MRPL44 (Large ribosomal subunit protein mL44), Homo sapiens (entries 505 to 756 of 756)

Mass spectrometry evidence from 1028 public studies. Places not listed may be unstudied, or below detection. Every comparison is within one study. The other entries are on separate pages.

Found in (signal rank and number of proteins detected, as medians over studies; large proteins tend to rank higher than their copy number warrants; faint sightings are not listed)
  lung  #3200 of 7300 (4 studies, 2300 to 5000)
  adipose-derived stem cells  #2000 of 3100 (1 study)
  BeWo b30 cells  #2300 of 4000 (1 study)
  JSQ-3 cells  #2100 of 3300 (1 study)
  H1975 cells  #2000 of 3000 (1 study)
  pancreatic stellate cells  #2400 of 4200 (1 study)
  HCCLM3 cells  #2800 of 5800 (1 study)
  adrenal gland  #2900 of 6300 (3 studies, 1700 to 3400)
  OPM-2 cells  #3400 of 8100 (1 study)
  head and neck squamous cell carcinoma tumor  #3600 of 9200 (1 study)
  dermal fibroblasts  #2900 of 5800 (6 studies, 2000 to 4300)
  bronchial epithelial cells (Homo sapiens with Severe acute respiratory syndrome-related coronavirus)  #2800 of 5400 (1 study)
  RCC4 cells  #3000 of 6300 (1 study)
  low-grade serous ovarian cancer cells  #2200 of 3400 (1 study)
  Capan-2 cells  #2600 of 4900 (1 study)
  pancreatic tumor  #3400 of 8200 (2 studies, 2700 to 4100)
  meibomian gland carcinoma cells  #2300 of 3800 (1 study)
  iPSC-derived astrocytes (Homo sapiens with JC polyomavirus)  #3300 of 7600 (1 study)
  UPMD2 cells  #2100 of 3200 (1 study)
  naive T cells  #2800 of 5400 (1 study)
  SQ20B cells  #2100 of 3200 (1 study)
  esophagus  #2900 of 5900 (2 studies, 2300 to 3500)
  MUTZ-3 cells  #2400 of 4200 (1 study)
  hepatocyte spheroids  #2100 of 3100 (1 study)
  tonsil  #2700 of 5000 (1 study)
  HLE-B3 cells  #2600 of 4600 (1 study)
  BJ-5ta cells  #3000 of 6400 (1 study)
  bronchial epithelial cells (Homo sapiens with Severe acute respiratory syndrome coronavirus 2)  #2800 of 5400 (1 study)
  blood outgrowth endothelial cells  #3500 of 8300 (1 study)
  Huh7 xenograft tumor (Homo sapiens with Mus musculus)  #2500 of 4400 (1 study)
  monocyte-derived mature dendritic cells (Homo sapiens with Human alphaherpesvirus 2)  #2400 of 3900 (1 study)
  bronchial epithelial cells  #2800 of 5500 (1 study)
  K029A cells  #3000 of 6300 (1 study)
  T-ALL cells  #3300 of 7500 (1 study)
  monocyte-derived macrophages  #2900 of 5700 (6 studies, 1200 to 3600)
  CD8+ CAR-T cells  #3100 of 6400 (1 study)
  liver  #2700 of 4800 (14 studies, middle half 2200 to 3000)
  hepatic progenitor cells  #2200 of 3400 (1 study)
  hepatocyte-like cells  #2200 of 3300 (1 study)
  lentoid bodies  #3600 of 8700 (1 study)
  WPMY-1 cells  #2100 of 3100 (1 study)
  DAOY cells  #3000 of 5900 (2 studies)
  HMEC-1 cells  #2200 of 3300 (1 study)
  medulloblastoma tumor  #3500 of 8300 (1 study)
  bone marrow plasma cells  #2700 of 4900 (2 studies, 1900 to 3500)
  AMO-1 cells  #2800 of 5300 (1 study)
  RC-K8 cells  #3500 of 7800 (1 study)
  tumor pericytes  #2900 of 5600 (1 study)
  pelvis  #2900 of 5400 (1 study)
  synovial membrane  #3300 of 7000 (1 study)
  HK-2 cells (Homo sapiens with Severe acute respiratory syndrome coronavirus 2)  #2600 of 4300 (1 study)
  kidney organoids  #2600 of 4200 (1 study)
  DU145 cells  #3100 of 6200 (2 studies, 3100 to 3200)
  skin  #2900 of 5200 (1 study)
  ovarian carcinoma  #2600 of 4400 (1 study)
  hematopoietic stem cells  #2400 of 3500 (1 study)
  placenta barrier model  #3300 of 7000 (1 study)
  stem cell-derived cardiomyocyte aggregates  #2500 of 4000 (1 study)
  C-28/I2 cells  #2500 of 3800 (1 study)
  ECRF24 cells  #2300 of 3300 (1 study)
  CaOV3 cells  #2900 of 5000 (1 study)
  brain  #2900 of 5100 (2 studies, 2300 to 3400)
  NCI-H1568 cells  #3400 of 7200 (1 study)
  HFFF2 cells (Homo sapiens with Human betaherpesvirus 5)  #3400 of 6800 (1 study)
  OCI-AML2 cells  #3000 of 5200 (2 studies, 2900 to 3000)
  ARPE-19 cells  #3300 of 6600 (2 studies, 2600 to 4100)
  HFFF2 cells  #3400 of 6700 (1 study)
  LPS141 cells  #3400 of 6600 (1 study)
  epidermis of skin equivalent  #2500 of 3700 (1 study)
  interventricular septum  #3100 of 5400 (1 study)
  perirhinal cortex  #2900 of 4900 (1 study)
  skull bone marrow  #2800 of 4300 (1 study)
  gingival fibroblasts (Homo sapiens with Human alphaherpesvirus 1)  #3000 of 5200 (1 study)
  vertebra  #3200 of 5700 (1 study)
  neuroblastoma cells  #2600 of 3800 (1 study)
  telencephalic organoids  #3300 of 5900 (1 study)
  LX-2 cells  #3600 of 7300 (2 studies, 3100 to 4200)
  skin fibroblasts  #2800 of 4400 (5 studies, 2100 to 3600)
  skin tumor  #3400 of 6500 (1 study)
  CHME3 cells  #2600 of 3800 (1 study)
  primary hepatocytes  #3200 of 5400 (2 studies, 2700 to 3600)
  melanoma  #3700 of 7400 (2 studies, 3200 to 4200)
  451Lu cells  #2700 of 4000 (1 study)
  thyroid gland  #2700 of 4000 (1 study)
  subcutaneous adipose tissue  #2700 of 3900 (1 study)
  dental pulp stem cells  #2900 of 4400 (1 study)
  prefrontal cortex  #4000 of 8500 (1 study)
  breast  #3500 of 6600 (2 studies, 2600 to 4500)
  tumor  #3500 of 6200 (1 study)
  KM12L4a cells  #3300 of 5600 (1 study)
  midbrain organoids  #3500 of 6300 (1 study)
  high-grade glioma  #3000 of 4600 (1 study)
  Kasumi-1 cells  #3200 of 5200 (2 studies, 3100 to 3300)
  blastocyst  #3400 of 5800 (1 study)
  temporal cortex  #3200 of 5300 (1 study)
  AC16 cells (Homo sapiens with Severe acute respiratory syndrome coronavirus 2)  #2900 of 4400 (1 study)
  KGN cells  #3000 of 4600 (2 studies, 2500 to 3500)
  skull  #3200 of 5100 (1 study)
  ERα-CALUX cells  #3100 of 4700 (1 study)
  peripheral blood mononuclear cells  #3600 of 6100 (4 studies, 2900 to 4000)
  liver spheroids  #3600 of 5900 (1 study)
  hippocampus  #3300 of 5000 (2 studies, 3300 to 3400)
  pancreatic islets  #3600 of 5800 (2 studies, 3100 to 4100)
  substantia nigra  #3400 of 5000 (2 studies, 3200 to 3600)
  iPSC-derived retinal pigment epithelium  #4200 of 7600 (1 study)
  VL-17A cells  #3900 of 6100 (1 study)
  mesangial cells  #4100 of 6800 (1 study)
  LGG275 astrocytoma cells  #3600 of 5300 (1 study)
  testis  #3800 of 5700 (1 study)
  exocrine pancreas parenchyma  #3900 of 5900 (1 study)
  exocrine pancreas  #4600 of 6700 (1 study)
  metastatic pancreatic ductal adenocarcinoma tumor  #4800 of 7000 (1 study)

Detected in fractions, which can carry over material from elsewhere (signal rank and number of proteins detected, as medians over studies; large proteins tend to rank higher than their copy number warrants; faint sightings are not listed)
  HEK293T cells, mitoribosomes  #16 of 580 (1 study)
  mammary epithelial cells, ribosomes  #140 of 880 (1 study)
  HEK293T cells, mitochondria  #260 of 2800 (3 studies, 220 to 370)
  SH-SY5Y cells, mitochondria  #290 of 3000 (1 study)
  U2OS cells, mitochondria-enriched membranes  #380 of 3900 (1 study)
  HCT116 cells, mitochondria  #340 of 2700 (1 study)
  HEK293 cells, polysome fractions 9-10  #410 of 2900 (1 study)
  HEK293 cells, mitochondria  #440 of 3100 (6 studies, 100 to 1000)
  U2OS cells, mitochondrial membranes  #490 of 3600 (1 study)
  U2OS cells, mitochondria  #380 of 2100 (1 study)
  K562 cells, mitochondria soluble fraction  #400 of 2200 (1 study)
  PC-3 cells, membranes  #590 of 4600 (1 study)
  induced pluripotent stem cells, mitochondria-enriched membranes  #570 of 3300 (1 study)
  RT4 cells, amyloid fraction  #360 of 1300 (1 study)
  HCT116 cells, nucleus  #710 of 4700 (1 study)
  SK-N-AS cells, plasma membrane  #690 of 4400 (1 study)
  pancreatic cancer cell lines, nucleus  #570 of 2800 (1 study)
  HEK293F cells, microsomes  #640 of 3500 (1 study)
  K562 cells, mitochondria  #620 of 3100 (1 study)
  RPE1 cells, chromatin  #830 of 4600 (1 study)
  HAP1 cells, mitochondria  #690 of 2700 (1 study)
  fibroblasts, mitochondria-enriched membranes  #750 of 3100 (1 study)
  RS4;11 cells, cell surface  #710 of 2600 (1 study)
  EBV B lymphoblastoid cells, cell surface  #750 of 2700 (1 study)
  fibroblasts, organelles  #1200 of 6700 (1 study)
  IMR-90 cells, insoluble fraction  #1300 of 7300 (1 study)
  K562 cells, mitochondria insoluble fraction  #770 of 2700 (1 study)
  SK-N-BE(2)-C cells, plasma membrane  #1100 of 4900 (1 study)
  fibroblasts, organelles (Homo sapiens with Murine respirovirus)  #1300 of 6700 (1 study)
  LAPC-4 cells, extracellular vesicles  #1200 of 5600 (1 study)
  fibroblasts, nucleus  #1600 of 6600 (1 study)
  IMR-90 cells, soluble fraction  #1700 of 7100 (1 study)
  fibroblasts, nucleus (Homo sapiens with Murine respirovirus)  #1700 of 6600 (1 study)
  metastatic melanoma tissue, extracellular vesicles  #1700 of 6000 (1 study)
  engineered vascular tissue, ECM-enriched extract (guanidine)  #2100 of 7800 (1 study)
  glioblastoma cells, mitochondria-associated membranes  #2100 of 7500 (1 study)

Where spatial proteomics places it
  mitochondrion  U2OS cells, Flp-In 293 cells, MRC-5 cells, fibroblasts, HFFF2 cells, liver, HEK293 cells, SGBS adipocytes, THP-1 cells, iNeurons, CFBE41o- cells, A549 cells

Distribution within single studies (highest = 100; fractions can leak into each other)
  EBV B lymphoblastoid cells cell surface 100, RS4;11 cells cell surface 79, REH cells cell surface 42, BV-173 cells cell surface 39, down to TOM-1 cells cell surface 13
  HL-60 cells 100, SD-1 cells 65, ME-1 cells 54, SKM-1 cells 50, down to Kasumi-1 cells 19
  KYSE-270 cells 100, SU.86.86 cells 82, TT cells 72, COR-L24 cells 34
  NUGC cells 100, HFE cells 51, MKN cells 40
  fractions of trophectoderm stem cells: nanovesicles 100, whole 47
  CAL-33 cells 100, HEK293T cells 85, SK-N-AS cells 75, Jurkat cells 44
  HepG2 cells 100, HuH-1 cells 73, HuH-6 cells 57, PLC/PRF/5 cells 54, down to Huh7 cells 37
  AsPC-1 cells 100, HPAC cells 85, Panc 10.05 cells 61, PANC-1 cells 59, down to MIA PaCa-2 cells 52
  HepG2 cells 100, HuH-1 cells 73, PH5CM-LTb1 cells 58, Huh-6 cells 57, down to Huh7 cells 37
  MCF10A cells 100, BT-549 cells 43, MDA-MB-231 cells 35
  fractions of MDA-MB-231 cells: motile vesicles 100, blebbisomes 55, large extracellular vesicles 50, small extracellular vesicles 1

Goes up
  EBV infection (4 days) vs uninfected — primary B cells isolated from human peripheral blood and cultured — 1.6-fold (n=3)
  EBV infection (7 days) vs uninfected — primary B cells isolated from human peripheral blood and cultured — 1.6-fold (n=3)
  EBV infection (14 days) vs uninfected — primary B cells isolated from human peripheral blood and cultured — 1.5-fold (n=3)
  EBV infection (28 days) vs uninfected — primary B cells isolated from human peripheral blood and cultured — 1.6-fold (n=3)
  adipogenic differentiation (14 days) vs undifferentiated — human bone marrow-derived mesenchymal stromal cells expanded in culture — 1.8-fold (n=5)
  triple-negative breast tumor vs matched adjacent non-tumor tissue — surgically resected breast tissue from patients with triple-negative breast cancer — 1.5-fold (n=9)
  TNFa-mix vs untreated — human Caco-2 cells — 1.7-fold (n=6)
  96 h after BCR stimulation vs before stimulation — primary chronic lymphocytic leukemia B cells from peripheral blood of patients, cultured ex vivo — 1.8-fold (n=6)
  rosiglitazone vs solvent control — adipocytes differentiated in culture from stromal vascular fraction cells of human subcutaneous adipose tissue — 2.1-fold (n=7)
  IFNα2a vs untreated, in USP18 knockout — human HAP1 cells — 1.6-fold (n=3)
  BRG1 knockout after 8 months vs early time point — human HCT116 colorectal cancer cells — 1.4-fold (n=2)
  MFN2-FLAG re-expression vs MFN2 knockout — human HEK293 cells — 1.5-fold (n=5)
  narciclasine (24 h) vs DMSO — human HMC3 microglial cells — 1.6-fold (n=3)
  Torin2 (24 h) vs DMSO — human HMC3 microglial cells — 1.8-fold (n=3)
  iPSC 201B7 vs parental dermal fibroblasts — human induced pluripotent stem cells 201B7 vs human dermal fibroblasts HDF1388 in culture — 1.8-fold (n=3)
  lesional psoriasis skin vs healthy control skin — laser-microdissected inner epidermis (excluding stratum corneum) of human skin biopsies — 1.5-fold (n=8)
  day 13 of differentiation vs day 0 iPSCs — human Ff-I01 iPSCs differentiated into hepatocyte-like cells in 2D culture — 1.6-fold (n=3)
  day 17 of differentiation vs day 0 iPSCs — human Ff-I01 iPSCs differentiated into hepatocyte-like cells in 2D culture — 2.5-fold (n=2)
  day 21 of differentiation vs day 0 iPSCs — human Ff-I01 iPSCs differentiated into hepatocyte-like cells in 2D culture — 1.5-fold (n=3)
  PMA vs untreated, in SNORD127-inactivated cells — human K562 cells with SNORD127 gene inactivated — 1.8-fold (n=3)
  imatinib-resistant ImR vs parental K562, both drug-free — human K562 chronic myeloid leukemia cells and their imatinib-resistant derivative ImR — 2.6-fold (n=4)
  hepatocellular carcinoma tumor vs adjacent non-tumor tissue — liver tissue from patients with hepatocellular carcinoma — 2.5-fold (n=124)
  hepatocellular carcinoma tumor vs adjacent non-tumorous liver — immune cell-depleted cell pellets (tumor, hepatocyte and stromal cells) from liver tissue of patients with hepatocellular carcinoma — 2.1-fold (n=29)
  LNCaP prostate cancer cells vs benign RWPE-1 cells, both in MEM — human LNCaP prostate cancer cells vs human RWPE-1 benign prostate epithelial cells — 1.5-fold (n=3)
  E14 (1 µM, 18 h) vs DMSO — human MM.1S multiple myeloma cells — 1.9-fold (n=4)
  day 59 duct-like organoids vs day 13 pancreatic progenitors — pancreatic cells differentiated in vitro from human embryonic stem cell line HUES8 — 1.4-fold (n=3)
  MVA infection (12 h) vs mock-infected (12 h) — PMA-differentiated human THP-1 macrophages — 1.4-fold (n=2)
  MVA infection with cytosine arabinoside (12 h) vs mock-infected (12 h) — PMA-differentiated human THP-1 macrophages — 1.3-fold (n=2)
  TBXT-inhibiting DARPin D4 vs control DARPin E3_5, both with non-targeting sgRNA — human UM-Chor1 chordoma cells expressing Cas9 — 1.5-fold (n=3)
  reconditioning with whole blood vs decellularized — tissue-engineered human veins — 3.5-fold (n=15)

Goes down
  LPS (24 h) vs untreated — differentiated polarized monolayers of human ARPE-19 cells — 2-fold (n=3)
  24 h after induction vs uninduced, both DMSO vehicle — chromatin fraction of human BLaER1 cells — 1.6-fold (n=3)
  BT-549 triple-negative breast cancer cells vs non-tumorigenic MCF-10A cells — human BT-549 breast cancer cells vs human MCF-10A breast epithelial cells — 2.3-fold (n=9)
  RS-35d (20 µM, 24 h) vs DMSO vehicle — human BxPC-3 pancreatic ductal adenocarcinoma cells — 1.7-fold (n=3)
  IMT1 (48 h) vs untreated — cultured human cancer cells — 2.1-fold (n=5)
  IMT1 (96 h) vs untreated — cultured human cancer cells — 3.1-fold (n=5)
  day 43 vs day 0 of differentiation — human cerebral organoids derived from stem cells — 1.4-fold (n=4)
  day 70 vs day 0 of differentiation — human cerebral organoids derived from stem cells — 1.4-fold (n=4)
  day 120 vs day 0 of differentiation — human cerebral organoids derived from stem cells — 1.3-fold (n=4)
  embryoid body differentiation vs undifferentiated stem cells — embryoid bodies differentiated from human HS980 embryonic stem cells vs human HS980 embryonic stem cells — 1.5-fold (n=3)
  GTPBP8 knockout vs wild type — mitochondria isolated from human HEK293 cells — 1.6-fold (n=3)
  MFN2 knockout vs wild type — human HEK293 cells — 1.6-fold (n=5)
  COX6B1 knockout vs wild type — human HEK293 cells — 2.1-fold (n=3)
  ATP5F1B knockout vs wild type — human HEK293 cells — 2-fold (n=3)
  doxycycline-induced SPG7 E409Q vs uninduced (DMSO) — human HEK cells with inducible His-tagged SPG7 — 1.9-fold (n=5)
  day 12 of hepatogenic differentiation vs day 0 undifferentiated — human induced pluripotent stem cells undergoing hepatogenic differentiation — 1.6-fold (n=4)
  day 7 vs day 0 of differentiation — human imBMEP-A immortalized bone marrow erythroid progenitor cells — 2.5-fold (n=8)
  9 days of differentiation vs undifferentiated iPSCs — human iPSC-derived NGN2-induced glial-free excitatory neurons (igNeurons) differentiated from iPSCs — 1.7-fold (n=3)
  day 21 of neuronal differentiation vs undifferentiated iPSCs — human KOLF2.1J iPSCs differentiated into neurons in culture — 1.5-fold (n=5)
  MYLIP knockdown vs non-targeting control — lysosomes isolated by Lyso-IP from human K562 CRISPRi cells (total lysosomal extract) — 1.4-fold (n=3)
  day 34 vs day 22 of differentiation — kidney organoids differentiated from human induced pluripotent stem cells — 1.7-fold (n=3)
  GC7 vs untreated — human LNCaP prostate cancer cells — 2.6-fold (n=3)
  day 15 of differentiation vs day 0, wild type — human LUHMES cells differentiated towards neurons in culture — 1.5-fold (n=3)
  TGF-β1 (10 days) vs untreated — human MCF10A cells — 1.3-fold (n=2)
  TR-57 (150 nM, 48 h) vs DMSO vehicle — human MDA-MB-231 triple-negative breast cancer cells — 2.9-fold (n=11)
  MDA-MB-231 triple-negative breast cancer cells vs non-tumorigenic MCF-10A cells — human MDA-MB-231 breast cancer cells vs human MCF-10A breast epithelial cells — 2.8-fold (n=9)
  IGF1 supplementation vs none, day 1 of differentiation — primary human myotubes differentiated in culture from skeletal muscle myoblasts in serum-free medium — 1.7-fold (n=4)
  PC3 prostate cancer cells vs benign RWPE-1 cells, both in MEM — human PC3 prostate cancer cells vs human RWPE-1 benign prostate epithelial cells — 1.6-fold (n=3)
  day 8 vs day 0 of neuronal induction, 2D culture — human ReNcell neural stem cells differentiated into neurons — 1.5-fold (n=2)
  10 µM TBBPA vs DMSO (8 days) — in vitro differentiated human SGBS adipocytes — 2.5-fold (n=4)
  500 nM decitabine vs untreated — human SKOV3-IP1 ovarian cancer cells — 1.8-fold (n=3)
  DON vs untreated — human U1 promonocytic cells latently infected with HIV-1 — 1.3-fold (n=3)
  DON plus prostratin vs untreated — human U1 promonocytic cells latently infected with HIV-1 — 1.4-fold (n=3)

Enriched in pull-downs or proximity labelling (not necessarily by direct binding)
  HA-ATL3 pull-down vs HA tag alone, mock-infected — anti-HA pull-downs from human A549 cells constitutively expressing HA-tagged proteins — 3.7-fold (n=4)
  AMANZI G RNA pull-down vs sense control RNA pull-down — RNA pull-downs from nuclear extract of human cultured cells — 2.7-fold (n=3)
  Sid bait pull-down vs resin without bait, monensin-treated cells — Sid-bait resin pull-downs from human cultured cells — quantified only in monensin, Sid (n=3)
  BirA*-ARGLU1 pull-down vs BirA* alone, both vehicle-treated — BioID streptavidin pull-downs of BirA*-ARGLU1 from human Flp-In T-REx 293 cells vs streptavidin pull-downs of BirA* control from human Flp-In T-REx 293 cells — 19-fold (n=2)
  FLAG-TurboID-UPF1 vs FLAG-TurboID alone, in SMG7 knockout cells — streptavidin pull-downs of biotinylated proteins from human Flp-In T-REx 293 cells expressing FLAG-TurboID constructs — quantified only in UPF1 SMG7 KO (n=3)
  FLAG-TurboID-UPF1 vs FLAG-TurboID alone, in SMG7 knockout cells with SMG5 knockdown — streptavidin pull-downs of biotinylated proteins from human Flp-In T-REx 293 cells expressing FLAG-TurboID constructs — quantified only in UPF1 KO+SMG5 KD (n=3)
  hnRNP U immunoprecipitation vs control IgG — immunoprecipitates from cytoplasmic extracts of human HCT116 cells — quantified only in hnRNP U IP (n=4)
  PTBP1 decoy oligonucleotide pull-down vs scrambled oligonucleotide pull-down — biotinylated RNA oligonucleotide pull-downs from nuclear extract of human HEK293 cells — 2.3-fold (n=3)
  UV crosslinked vs non-crosslinked — poly(A) RNA-bound proteins from mitochondria isolated from 4-thiouridine-labelled human HEK293e cells — quantified only in crosslinked (n=3)
  MTS-APEX2 labelling pull-down vs negative control — streptavidin pull-downs of biotin-labelled proteins from human HEK293 cells expressing mitochondrial matrix-targeted APEX2 — quantified only in MTS-APEX2 (n=3)
  NDUFAB1-FLAG pull-down vs wild-type control pull-down — anti-FLAG pull-downs from human HEK293T cells — 4.1-fold (n=3)
  GTPBP5::FLAG pull-down vs control HEK293T FLAG pull-down — anti-FLAG pull-downs from mitochondria of human HEK293T Flp-In T-REx cells — 17-fold (n=2)
  H1.2 pull-down vs empty beads — Strep-Tactin pull-downs from human HEK293T cell lysate — 39-fold (n=3)
  Flag-YTHDC1 pull-down vs empty vector pull-down — anti-FLAG pull-downs from human HEK293T cells — 5.8-fold (n=3)
  HA-tagged IGF2BP2 pull-down vs empty-vector control pull-down, mock-infected — anti-HA pull-downs from human Huh7.5 hepatoma cells — quantified only in IGF2BP2 mock (n=5)
  HA-tagged IGF2BP2 pull-down vs empty-vector control pull-down, Zika virus-infected — anti-HA pull-downs from human Huh7.5 hepatoma cells — quantified only in IGF2BP2 ZIKV (n=5)
  HOTAIR probe pull-down vs LacZ probe pull-down — ChIRP pull-downs with HOTAIR probes from UV-crosslinked human MCF7 cells vs ChIRP pull-downs with LacZ control probes from UV-crosslinked human MCF7 cells — quantified only in HOTAIR (n=3)
  SRSF7-GFP pull-down vs GFP alone, both with DMSO-free untreated cells — anti-GFP pull-downs from human MDA-MB-231 cells expressing SRSF7-GFP vs anti-GFP pull-downs from human MDA-MB-231 cells expressing GFP — 3.8-fold (n=4)
  SAMMSON probe pull-down vs LacZ control probe pull-down — ChIRP pull-downs from human OMM1 uveal melanoma cells — quantified only in SAMMSON probe (n=3)
  FLAG-CT45 pull-down vs FLAG alone — anti-FLAG pull-downs from human OVCAR5 cells — quantified only in FLAG-CT45 (n=3)
  nuclear HSL immunoprecipitation vs IgG control — nuclear anti-HSL immunoprecipitates from human preadipocytes vs nuclear anti-IgG immunoprecipitates from human preadipocytes — quantified only in HSL IP (n=3)

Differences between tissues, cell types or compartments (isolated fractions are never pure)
  membrane/organelle fraction vs cytosol, resting cells — Homo sapiens CD4+ T cells — 4.2-fold higher (n=3)
  fibroblasts vs iPSCs — Homo sapiens — 1.6-fold lower (n=3)
  foreskin fibroblasts vs H9 embryonic stem cells — Homo sapiens — 1.4-fold lower (n=3)
  foreskin fibroblasts vs HS980 embryonic stem cells — Homo sapiens — 1.6-fold lower (n=3)
  nuclear fraction vs cytoplasmic fraction — Homo sapiens HEK293F cells — 1.6-fold higher (n=4)
  HepG2 cells vs PH5CH hepatocytes — Homo sapiens — 2.3-fold higher (n=3)
  MoVes vs small EVs — extracellular vesicles from human MDA-MB-231 breast cancer cells — 77-fold higher (n=3)
  RKO cells vs iPSCs — Homo sapiens — 1.4-fold lower (n=3)